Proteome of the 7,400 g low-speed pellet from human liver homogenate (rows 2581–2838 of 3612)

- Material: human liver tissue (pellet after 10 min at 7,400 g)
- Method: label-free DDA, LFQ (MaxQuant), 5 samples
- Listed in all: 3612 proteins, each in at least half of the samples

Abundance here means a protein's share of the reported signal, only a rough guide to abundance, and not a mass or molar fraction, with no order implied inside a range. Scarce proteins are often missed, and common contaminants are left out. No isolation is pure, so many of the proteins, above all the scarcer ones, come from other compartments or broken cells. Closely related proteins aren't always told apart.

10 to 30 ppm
- ABCF3 (ATP-binding cassette sub-family F member 3)
- ABHD5 (1-acylglycerol-3-phosphate O-acyltransferase ABHD5) — annotated in: cytoplasm and lipid droplet
- AGFG2 (Arf-GAP domain and FG repeat-containing protein 2)
- ANK3 (Ankyrin-3) — annotated in: cytoplasm and cytoskeleton
- ANO1 (Anoctamin-1) — annotated in: apical cell membrane and presynapse
- ARHGEF1 (Rho guanine nucleotide exchange factor 1) — annotated in: cytoplasm and membrane
- ARL8A (ADP-ribosylation factor-like protein 8A) — annotated in: late endosome membrane and lysosome
- ATP6V1G1 (V-type proton ATPase subunit G 1) — annotated in: apical cell membrane
- CAD (Multifunctional protein CAD) — annotated in: cytoplasm and nucleus
- CC2D1A (Coiled-coil and C2 domain-containing protein 1A) — annotated in: cytoplasm and nucleus
- CD44 (CD44 antigen) — annotated in: cell membrane and cell projection
- CD74 (HLA class II histocompatibility antigen gamma chain) — annotated in: cell membrane and endoplasmic reticulum
- CDC37 (Hsp90 co-chaperone Cdc37) — annotated in: cytoplasm
- CDK5 (Cyclin-dependent kinase 5) — annotated in: cytoplasm and nucleus
- CLIC2 (Chloride intracellular channel protein 2) — annotated in: cytoplasm and membrane
- COX11 (Cytochrome c oxidase assembly protein COX11, mitochondrial) — annotated in: mitochondrion
- CSTF2 (Cleavage stimulation factor subunit 2) — annotated in: nucleus
- CTNNBL1 (Beta-catenin-like protein 1) — annotated in: nucleus and cytoplasm
- CUTC (Copper homeostasis protein cutC homolog) — annotated in: cytoplasm and nucleus
- CYBA (Cytochrome b-245 light chain) — annotated in: cell membrane
- CYP2J2 (Cytochrome P450 2J2) — annotated in: endoplasmic reticulum and microsome membrane
- DAP3 (Small ribosomal subunit protein mS29) — annotated in: mitochondrion
- DCAKD (Dephospho-CoA kinase domain-containing protein)
- DGLUCY (D-glutamate cyclase, mitochondrial) — annotated in: mitochondrion
- DIP2B (Disco-interacting protein 2 homolog B) — annotated in: cell projection and dendrite
- DOLPP1 (Dolichyldiphosphatase 1) — annotated in: endoplasmic reticulum
- DST (Dystonin) — annotated in: cytoplasm and cytoskeleton
- DYNC1LI2 (Cytoplasmic dynein 1 light intermediate chain 2) — annotated in: cytoplasm and cytoskeleton
- EHBP1 (EH domain-binding protein 1) — annotated in: cytoplasm and membrane
- EIF2B2 (Translation initiation factor eIF2B subunit beta) — annotated in: cytoplasm and cytosol
- ELMO1 (Engulfment and cell motility protein 1) — annotated in: cytoplasm and cell membrane
- EPS15 (Epidermal growth factor receptor substrate 15) — annotated in: cytoplasm and cell membrane
- EXOSC4 (Exosome complex component RRP41) — annotated in: cytoplasm and nucleus
- FAM114A1 (Protein NOXP20) — annotated in: cytoplasm
- FAM83H (Protein FAM83H) — annotated in: cytoplasm and cytoskeleton
- FARP2 (FERM, ARHGEF and pleckstrin domain-containing protein 2)
- FCGRT (IgG receptor FcRn large subunit p51) — annotated in: cell membrane and endosome membrane
- FGL2 (Fibroleukin) — annotated in: secreted
- FKBP4 (Peptidyl-prolyl cis-trans isomerase FKBP4) — annotated in: cytoplasm and cytosol
- GAR1 (H/ACA ribonucleoprotein complex subunit 1) — annotated in: nucleus and nucleolus
- GIMAP1 (GTPase IMAP family member 1) — annotated in: endoplasmic reticulum and Golgi
- GIT2 (ARF GTPase-activating protein GIT2)
- GLYR1 (Cytokine-like nuclear factor N-PAC) — annotated in: nucleus and chromosome
- GNS (N-acetylglucosamine-6-sulfatase) — annotated in: lysosome
- GORASP2 (Golgi reassembly-stacking protein 2) — annotated in: Golgi and endoplasmic reticulum
- GRB2 (Growth factor receptor-bound protein 2) — annotated in: nucleus and cytoplasm
- HK1 (Hexokinase-1) — annotated in: mitochondrion and cytoplasm
- HMGN5 (High mobility group nucleosome-binding domain-containing protein 5) — annotated in: nucleus
- HSF1 (Heat shock factor protein 1) — annotated in: nucleus and cytoplasm
- IDE (Insulin-degrading enzyme) — annotated in: cytoplasm and cytosol
- IGLV3-21 (Immunoglobulin lambda variable 3-21) — annotated in: secreted and cell membrane
- INTS3 (Integrator complex subunit 3) — annotated in: nucleus and cytoplasm
- ITGB2 (Integrin beta-2) — annotated in: cell membrane and membrane raft
- KBTBD11 (Kelch repeat and BTB domain-containing protein 11)
- KDM1A (Lysine-specific histone demethylase 1A) — annotated in: nucleus and chromosome
- KPNA6 (Importin subunit alpha-7)
- LMF1 (Lipase maturation factor 1) — annotated in: endoplasmic reticulum
- LYN (Tyrosine-protein kinase Lyn) — annotated in: cell membrane and nucleus
- MARCO (Macrophage receptor MARCO) — annotated in: cell membrane
- MFAP1 (Microfibrillar-associated protein 1) — annotated in: nucleus
- MRPL17 (Large ribosomal subunit protein bL17m) — annotated in: mitochondrion
- MRPL18 (Large ribosomal subunit protein uL18m) — annotated in: mitochondrion
- MRPL37 (Large ribosomal subunit protein mL37) — annotated in: mitochondrion
- MRPL45 (Large ribosomal subunit protein mL45) — annotated in: mitochondrion
- MTRES1 (Mitochondrial transcription rescue factor 1) — annotated in: mitochondrion
- MTSS1 (Protein MTSS 1) — annotated in: cytoplasm and cytoskeleton
- NANS (N-acetylneuraminate-9-phosphate synthase)
- NAXD (ATP-dependent (S)-NAD(P)H-hydrate dehydratase) — annotated in: mitochondrion
- NME3 (Nucleoside diphosphate kinase 3) — annotated in: mitochondrion and cytoplasm
- NOLC1 (Nucleolar and coiled-body phosphoprotein 1) — annotated in: nucleus and nucleolus
- NUDT8 (Mitochondrial coenzyme A diphosphatase NUDT8) — annotated in: mitochondrion
- NUP88 (Nuclear pore complex protein Nup88) — annotated in: nucleus and nuclear pore complex
- OCLN (Occludin) — annotated in: cell membrane and cell junction
- PARL (Presenilin-associated rhomboid-like protein, mitochondrial) — annotated in: mitochondrion and nucleus
- PHKG2 (Phosphorylase b kinase gamma catalytic chain, liver/testis isoform)
- PHPT1 (14 kDa phosphohistidine phosphatase) — annotated in: cytoplasm
- PIP4K2A (Phosphatidylinositol 5-phosphate 4-kinase type-2 alpha) — annotated in: cell membrane and nucleus
- PLBD1 (Phospholipase B-like 1) — annotated in: lysosome
- PLOD3 (Multifunctional procollagen lysine hydroxylase and glycosyltransferase LH3) — annotated in: rough endoplasmic reticulum and endoplasmic reticulum
- PPM1A (Protein phosphatase 1A) — annotated in: nucleus and cytoplasm
- PROX1 (Prospero homeobox protein 1) — annotated in: nucleus
- PRR14L (Protein PRR14L)
- PSIP1 (PC4 and SFRS1-interacting protein) — annotated in: nucleus
- PSMF1 (Proteasome inhibitor PI31 subunit) — annotated in: cytoplasm and endoplasmic reticulum
- RCC2 (Protein RCC2) — annotated in: nucleus and nucleolus
- RPF2 (Ribosome production factor 2 homolog) — annotated in: nucleus and nucleolus
- S100A16 (Protein S100-A16) — annotated in: nucleus and nucleolus
- SART3 (Spliceosome associated factor 3, U4/U6 recycling protein) — annotated in: nucleus and nucleoplasm
- SCD (Stearoyl-CoA desaturase) — annotated in: endoplasmic reticulum
- SEPTIN8 (Septin-8) — annotated in: cytoplasm and cytoskeleton
- SERPINA4 (Kallistatin) — annotated in: secreted
- SERPINA5 (Plasma serine protease inhibitor) — annotated in: secreted and extracellular space
- SFXN4 (Sideroflexin-4) — annotated in: mitochondrion
- SIGLEC1 (Sialoadhesin) — annotated in: cell membrane and secreted
- SKIC2 (Superkiller complex protein 2) — annotated in: nucleus and cytoplasm
- SNW1 (SNW domain-containing protein 1) — annotated in: nucleus
- STAT6 (Signal transducer and activator of transcription 6) — annotated in: cytoplasm and nucleus
- STXBP2 (Syntaxin-binding protein 2)
- TBC1D9B (TBC1 domain family member 9B) — annotated in: membrane
- TCIRG1 (V-type proton ATPase 116 kDa subunit a 3) — annotated in: membrane
- TFB2M (Dimethyladenosine transferase 2, mitochondrial) — annotated in: mitochondrion
- TGFB1I1 (Transforming growth factor beta-1-induced transcript 1 protein) — annotated in: cell junction and focal adhesion
- TIMM10 (Mitochondrial import inner membrane translocase subunit Tim10) — annotated in: mitochondrion
- TMEM245 (Transmembrane protein 245) — annotated in: membrane
- TMOD1 (Tropomodulin-1) — annotated in: cytoplasm and cytoskeleton
- TPSAB1/TPSB2 (Tryptase alpha/beta-1) — annotated in: secreted
- TRA2A (Transformer-2 protein homolog alpha) — annotated in: nucleus
- TSTD1 (Thiosulfate:glutathione sulfurtransferase) — annotated in: cytoplasm and perinuclear region
- TUBA1C (Tubulin alpha-1C chain) — annotated in: cytoplasm and cytoskeleton
- TXNDC17 (Thioredoxin domain-containing protein 17) — annotated in: cytoplasm
- USP39 (Ubiquitin carboxyl-terminal hydrolase 39) — annotated in: nucleus
- VAMP3/VAMP2 (Vesicle-associated membrane protein 3) — annotated in: early endosome membrane and recycling endosome membrane
- VARS2 (Valine--tRNA ligase, mitochondrial) — annotated in: mitochondrion
- VIPAS39 (Spermatogenesis-defective protein 39 homolog) — annotated in: cytoplasm and cytoplasmic vesicle
- VPS36 (Vacuolar protein-sorting-associated protein 36) — annotated in: cytoplasm and endosome
- VPS51 (Vacuolar protein sorting-associated protein 51 homolog) — annotated in: Golgi and recycling endosome
- WBP11 (WW domain-binding protein 11) — annotated in: nucleus and cytoplasm
- XRN2 (5'-3' exoribonuclease 2) — annotated in: nucleus and nucleolus
- ZC3H15 (Zinc finger CCCH domain-containing protein 15) — annotated in: cytoplasm and nucleus

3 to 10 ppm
- ABCD1 (ATP-binding cassette sub-family D member 1) — annotated in: peroxisome and mitochondrion
- ABCG8 (ATP-binding cassette sub-family G member 8) — annotated in: cell membrane and apical cell membrane
- ABI1 (Abl interactor 1) — annotated in: cytoplasm and nucleus
- ACOT4 (Peroxisomal succinyl-coenzyme A thioesterase) — annotated in: peroxisome
- ACSL4 (Long-chain-fatty-acid--CoA ligase 4) — annotated in: mitochondrion and peroxisome
- ACYP2 (Acylphosphatase-2)
- ADD3 (Gamma-adducin) — annotated in: cytoplasm and cytoskeleton
- ADI1 (Acireductone dioxygenase) — annotated in: cytoplasm and nucleus
- AEBP1 (Adipocyte enhancer-binding protein 1) — annotated in: secreted and cytoplasm
- AKT2 (RAC-beta serine/threonine-protein kinase) — annotated in: cytoplasm and nucleus
- ALG1 (Chitobiosyldiphosphodolichol beta-mannosyltransferase) — annotated in: endoplasmic reticulum
- ALKBH7 (Alpha-ketoglutarate-dependent dioxygenase alkB homolog 7, mitochondrial) — annotated in: mitochondrion
- ALPL (Alkaline phosphatase, tissue-nonspecific isozyme) — annotated in: cell membrane and extracellular vesicle membrane
- AQR (RNA helicase aquarius) — annotated in: nucleus and nucleoplasm
- ARAF (Serine/threonine-protein kinase A-Raf)
- ARMCX3 (Armadillo repeat-containing X-linked protein 3) — annotated in: mitochondrion and cytoplasm
- ATP11C (Phospholipid-transporting ATPase IG) — annotated in: cell membrane and endoplasmic reticulum
- ATP6V0D1 (V-type proton ATPase subunit d 1) — annotated in: membrane and lysosome
- C8B (Complement component C8 beta chain) — annotated in: secreted and target cell membrane
- CAMK2G (Calcium/calmodulin-dependent protein kinase type II subunit gamma) — annotated in: sarcoplasmic reticulum membrane
- CHMP6 (Charged multivesicular body protein 6) — annotated in: endomembrane system and endosome membrane
- CIDEB (Lipid transferase CIDEB) — annotated in: lipid droplet and endoplasmic reticulum
- CLEC3B (Tetranectin) — annotated in: secreted
- CNNM3 (Metal transporter CNNM3) — annotated in: cell membrane
- COMMD3 (COMM domain-containing protein 3) — annotated in: cytoplasm and nucleus
- COQ3 (Ubiquinone biosynthesis O-methyltransferase, mitochondrial) — annotated in: mitochondrion
- COQ7 (NADPH-dependent 3-demethoxyubiquinone 3-hydroxylase, mitochondrial) — annotated in: mitochondrion and nucleus
- CPNE1 (Copine-1) — annotated in: nucleus and cytoplasm
- CRKL (Crk-like protein)
- DDX3Y (ATP-dependent RNA helicase DDX3Y) — annotated in: cytoplasm and nucleus
- DNAJC9 (DnaJ homolog subfamily C member 9) — annotated in: nucleus and cytoplasm
- EEA1 (Early endosome antigen 1) — annotated in: cytoplasm and early endosome membrane
- EIF3K (Eukaryotic translation initiation factor 3 subunit K) — annotated in: nucleus and cytoplasm
- ELAC2 (Zinc phosphodiesterase ELAC protein 2) — annotated in: mitochondrion and nucleus
- EPB41L5 (Band 4.1-like protein 5) — annotated in: cytoplasm and cell junction
- EXOSC6 (Exosome complex component MTR3) — annotated in: cytoplasm and nucleus
- F11 (Coagulation factor XI) — annotated in: secreted
- FAM185A (Protein FAM185A)
- FARS2 (Phenylalanine--tRNA ligase, mitochondrial) — annotated in: mitochondrion
- FCER1G (High affinity immunoglobulin epsilon receptor subunit gamma) — annotated in: cell membrane
- FCGR3A/FCGR3B (Low affinity immunoglobulin gamma Fc region receptor III-A) — annotated in: cell membrane and secreted
- FGGY (FGGY carbohydrate kinase domain-containing protein)
- FKBP1A (Peptidyl-prolyl cis-trans isomerase FKBP1A) — annotated in: cytoplasm and cytosol
- FKBP5 (Peptidyl-prolyl cis-trans isomerase FKBP5) — annotated in: cytoplasm and nucleus
- FN3KRP (Ketosamine-3-kinase)
- GGACT (Gamma-glutamylaminecyclotransferase)
- GNG10 (Guanine nucleotide-binding protein G(I)/G(S)/G(O) subunit gamma-10) — annotated in: cell membrane
- GRTP1 (Growth hormone-regulated TBC protein 1)
- HIP1R (Huntingtin-interacting protein 1-related protein) — annotated in: cytoplasm and perinuclear region
- IGKV2D-28/IGKV2-28 (Immunoglobulin kappa variable 2D-28) — annotated in: secreted and cell membrane
- IK (Protein Red) — annotated in: nucleus and nucleoplasm
- IRF3 (Interferon regulatory factor 3) — annotated in: cytoplasm and nucleus
- ITGA2B (Integrin alpha-IIb) — annotated in: membrane
- ITGAM (Integrin alpha-M) — annotated in: cell membrane and membrane raft
- IYD (Iodotyrosine deiodinase 1) — annotated in: cell membrane and cytoplasmic vesicle membrane
- KIF5B (Kinesin-1 heavy chain) — annotated in: cytoplasm and cytoskeleton
- KPNA4 (Importin subunit alpha-3) — annotated in: cytoplasm and nucleus
- LAMTOR3 (Ragulator complex protein LAMTOR3) — annotated in: late endosome membrane
- LDAH (Lipid droplet-associated hydrolase) — annotated in: lipid droplet and endoplasmic reticulum
- LGALS8 (Galectin-8) — annotated in: cytoplasmic vesicle and cytoplasm
- LSM14A (Protein LSM14 homolog A) — annotated in: cytoplasm and p-body
- LSM2 (U6 snRNA-associated Sm-like protein LSm2) — annotated in: nucleus
- LYPLA2 (Acyl-protein thioesterase 2) — annotated in: cytoplasm
- MAT2A (S-adenosylmethionine synthase isoform type-2)
- MAT2B (Methionine adenosyltransferase 2 subunit beta)
- MLX (Max-like protein X) — annotated in: cytoplasm and nucleus
- MRE11 (Double-strand break repair protein MRE11) — annotated in: nucleus and chromosome
- MRPL11 (Large ribosomal subunit protein uL11m) — annotated in: mitochondrion
- MRPL4 (Large ribosomal subunit protein uL4m) — annotated in: mitochondrion
- MRPL43 (Large ribosomal subunit protein mL43) — annotated in: mitochondrion
- MRPL47 (Large ribosomal subunit protein uL29m) — annotated in: mitochondrion
- MRPS22 (Small ribosomal subunit protein mS22) — annotated in: mitochondrion
- MYADM (Myeloid-associated differentiation marker) — annotated in: membrane
- NCSTN (Nicastrin) — annotated in: membrane and cytoplasmic vesicle membrane
- NDUFAF7 (Protein arginine methyltransferase NDUFAF7, mitochondrial) — annotated in: mitochondrion
- NHP2 (H/ACA ribonucleoprotein complex subunit 2) — annotated in: nucleus and nucleolus
- NIPSNAP2 (Protein NipSnap homolog 2) — annotated in: mitochondrion
- NOC2L (Nucleolar complex protein 2 homolog) — annotated in: nucleus and nucleoplasm
- NPEPL1 (Probable aminopeptidase NPEPL1)
- NUP107 (Nuclear pore complex protein Nup107) — annotated in: nucleus and nuclear pore complex
- NUP58 (Nucleoporin p58/p45) — annotated in: nucleus and nuclear pore complex
- NUTF2 (Nuclear transport factor 2) — annotated in: cytoplasm and cytosol
- OSGEPL1 (tRNA N6-adenosine threonylcarbamoyltransferase, mitochondrial) — annotated in: mitochondrion
- OTUB1 (Ubiquitin thioesterase OTUB1) — annotated in: cytoplasm
- P4HA1 (Prolyl 4-hydroxylase subunit alpha-1) — annotated in: endoplasmic reticulum
- PDK3 ([Pyruvate dehydrogenase (acetyl-transferring)] kinase isozyme 3, mitochondrial) — annotated in: mitochondrion
- PDK4 ([Pyruvate dehydrogenase (acetyl-transferring)] kinase isozyme 4, mitochondrial) — annotated in: mitochondrion
- PDS5A (Sister chromatid cohesion protein PDS5 homolog A) — annotated in: nucleus
- PDSS2 (All trans-polyprenyl-diphosphate synthase PDSS2) — annotated in: mitochondrion
- PGM2 (Phosphopentomutase) — annotated in: cytoplasm and cytosol
- POLR2H (DNA-directed RNA polymerases I, II, and III subunit RPABC3) — annotated in: nucleus and nucleolus
- PPBP (Platelet basic protein) — annotated in: secreted
- PRKCA (Protein kinase C alpha type) — annotated in: cytoplasm and cell membrane
- RABGGTA (Geranylgeranyl transferase type-2 subunit alpha)
- RAD23A (UV excision repair protein RAD23 homolog A) — annotated in: nucleus
- RBBP9 (Serine hydrolase RBBP9)
- RBM28 (RNA-binding protein 28) — annotated in: nucleus and nucleolus
- RCC1L (RCC1-like G exchanging factor-like protein) — annotated in: mitochondrion
- RELA (Transcription factor p65) — annotated in: nucleus and cytoplasm
- RRP1 (Ribosomal RNA processing protein 1 homolog A) — annotated in: nucleus and nucleolus
- SAA4 (Serum amyloid A-4 protein) — annotated in: secreted
- SDF4 (45 kDa calcium-binding protein) — annotated in: Golgi and cytoplasm
- SF3B6 (Splicing factor 3B subunit 6) — annotated in: nucleus
- SLC44A1 (Choline transporter-like protein 1) — annotated in: cell membrane and mitochondrion
- SLC6A12 (Sodium- and chloride-dependent betaine transporter) — annotated in: basolateral cell membrane and cell membrane
- SLC7A2 (Cationic amino acid transporter 2) — annotated in: cell membrane
- SMAP2 (Stromal membrane-associated protein 2) — annotated in: cytoplasm
- SMARCA5 (SWI/SNF-related matrix-associated actin-dependent regulator of chromatin subfamily A member 5) — annotated in: nucleus and chromosome
- SNAP23 (Synaptosomal-associated protein 23) — annotated in: cell membrane and synapse
- SNX18 (Sorting nexin-18) — annotated in: endomembrane system and endosome membrane
- SSB (Lupus La protein) — annotated in: nucleus
- STK10 (Serine/threonine-protein kinase 10) — annotated in: cell membrane
- SUN1 (SUN domain-containing protein 1) — annotated in: nucleus
- SUPT5H (Transcription elongation factor SPT5) — annotated in: nucleus
- SYNE1 (Nesprin-1) — annotated in: nucleus and cytoplasm
- SYNE3 (Nesprin-3) — annotated in: nucleus and rough endoplasmic reticulum
- TAPBPL (Tapasin-related protein) — annotated in: cell membrane and endoplasmic reticulum
- TBL3 (Transducin beta-like protein 3) — annotated in: nucleus and nucleolus
- TCERG1 (Transcription elongation regulator 1) — annotated in: nucleus
- TGOLN2 (Trans-Golgi network integral membrane protein 2) — annotated in: cell membrane and Golgi
- TM9SF1 (Transmembrane 9 superfamily member)
- TMEM14C (Transmembrane protein 14C) — annotated in: mitochondrion
- TMEM176B (Transmembrane protein 176B) — annotated in: nucleus
- TOM1 (Target of Myb1 membrane trafficking protein) — annotated in: cytoplasm and endosome membrane
- TRIM21 (E3 ubiquitin-protein ligase TRIM21) — annotated in: cytoplasm and cytoplasmic vesicle
- TRIP12 (E3 ubiquitin-protein ligase TRIP12) — annotated in: nucleus and nucleoplasm
- TSPAN14 (Tetraspanin-14) — annotated in: cell membrane
- UBE2K (Ubiquitin-conjugating enzyme E2 K) — annotated in: cytoplasm
- UBL5 (Ubiquitin-like protein 5) — annotated in: cytoplasm and nucleus
- UBR4 (E3 ubiquitin-protein ligase UBR4) — annotated in: cytoplasm and cytoskeleton
- VAMP5 (Vesicle-associated membrane protein 5) — annotated in: cell membrane and endomembrane system
- VPS35L (VPS35 endosomal protein-sorting factor-like) — annotated in: membrane and endosome
- VWA1 (von Willebrand factor A domain-containing protein 1) — annotated in: secreted and extracellular space
- WDR36 (WD repeat-containing protein 36) — annotated in: nucleus and nucleolus
- YIF1A (Protein YIF1A) — annotated in: endoplasmic reticulum and Golgi
- YIPF3 (Protein YIPF3) — annotated in: cell membrane and cytoplasm
- ZBTB20 (Zinc finger and BTB domain-containing protein 20) — annotated in: nucleus
- ZC3H18 (Zinc finger CCCH domain-containing protein 18) — annotated in: nucleus
- ZFR (Zinc finger RNA-binding protein) — annotated in: nucleus and cytoplasm